Escherichia coli rlmG – Ribosomal RNA large subunit methyltransferase G

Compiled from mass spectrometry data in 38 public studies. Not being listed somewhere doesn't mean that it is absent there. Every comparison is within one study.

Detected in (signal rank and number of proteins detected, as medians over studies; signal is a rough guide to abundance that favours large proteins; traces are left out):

cultured cells (Escherichia coli with Escherichia virus T7)  #810 of 2700 (1 study)
biofilm  #920 of 2400 (1 study)
adhered cells  #700 of 1000 (1 study)
cultured cells  #1100 of 2100 (30 studies, middle half 720 to 1300)
cultured cells (Escherichia coli with Escherichia phage hildybeyeler)  #1300 of 2400 (1 study)

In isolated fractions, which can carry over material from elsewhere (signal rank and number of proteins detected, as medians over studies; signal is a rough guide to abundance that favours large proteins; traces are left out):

cultured cells, 50S ribosomal subunits  #91 of 560 (1 study)

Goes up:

editing-deficient IleRS vs wild-type IleRS, both with clpB deletion and norvaline added — Escherichia coli K-12 cells — 1.5× (n=4)
45 min outgrowth vs stationary phase (0 min) — Escherichia coli K-12 cells growing in LB — 5.2× (n=2)
90 min outgrowth vs stationary phase (0 min) — Escherichia coli K-12 cells growing in LB — 19× (n=2)
lon E240K suppressor vs rnpA49 parent, both at 30 C — Escherichia coli K-12 MG1655 cultures — 1.3× (n=2)
recA deletion vs wild type, both treated with ciprofloxacin — Escherichia coli clinical isolate FI14 cultures in LB medium — 1.5× (n=6)
corramycin (0.125x MIC) vs DMSO — Escherichia coli ATCC 25922 cells grown in LB to early stationary phase — 2× (n=4)
glucose plus casamino acids vs glucose only, wild type — Escherichia coli BW25113 cells grown in M9 minimal medium — 1.8× (n=3)

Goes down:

fur deletion vs wild type, anaerobic growth — Escherichia coli K-12 MG1655 cells grown in MOPS glucose minimal medium — 1.9× (n=3)
fur deletion vs wild type, aerobic growth — Escherichia coli K-12 MG1655 cells grown in MOPS glucose minimal medium — 1.9× (n=3)
early stationary phase vs exponential phase — OOPS interphase (protein-RNA adducts) from UV-cross-linked Escherichia coli K-12 DH5α cells grown in M9LB medium — 1.3× (n=3)
tusA deletion vs wild type — Escherichia coli BW25113 cells grown anaerobically in LB with nitrate — 1.7× (n=3)